Prcc, Proline rich mitotic checkpoint control factor, Rattus norvegicus

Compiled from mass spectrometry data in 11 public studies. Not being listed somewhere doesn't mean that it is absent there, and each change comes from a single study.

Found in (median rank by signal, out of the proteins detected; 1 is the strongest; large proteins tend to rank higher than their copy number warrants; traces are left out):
- spermatocytes; #2300 of 4300 (1 study)
- spermatids; #2300 of 4200 (1 study)
- PC12 cells; #2400 of 3900 (1 study)
- INS-1 cells; #2800 of 5000 (1 study)
- cultured neuronal cells; #3300 of 6300 (1 study)
- neurointermediate lobe of pituitary; #3900 of 7800 (1 study)
- INS-1E cells; #4600 of 10000 (1 study)
- cerebellum molecular layer; #3400 of 5100 (1 study)
- heart primordium; #4400 of 7200 (1 study)
- primitive heart tube; #4400 of 7100 (1 study)
- bone marrow mesenchymal stromal cells; #4600 of 7300 (1 study)

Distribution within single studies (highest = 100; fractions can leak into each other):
- fractions of INS-1E cells: membranes 100, whole 46, cytoplasm 26, nucleus 25

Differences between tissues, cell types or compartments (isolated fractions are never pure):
- cytoplasm vs total lysate [Rattus norvegicus INS-1E cells]: 2.2-fold lower (n=3)
- membrane fraction vs total lysate [Rattus norvegicus INS-1E cells]: 1.7-fold higher (n=3)
- nucleus vs total lysate [Rattus norvegicus INS-1E cells]: 1.8-fold lower (n=3)

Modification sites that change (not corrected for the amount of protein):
- S155 phosphorylation (B2RYA6): myocardial hypertrophy and fibrosis model vs control [rat cardiac cells in an in vitro model of myocardial hypertrophy and fibrosis]: 1.5-fold lower (n=3)
- S265 phosphorylation (B2RYA6): thapsigargin vs untreated [differentiated rat L6 myotubes]: 2.2-fold lower (n=4)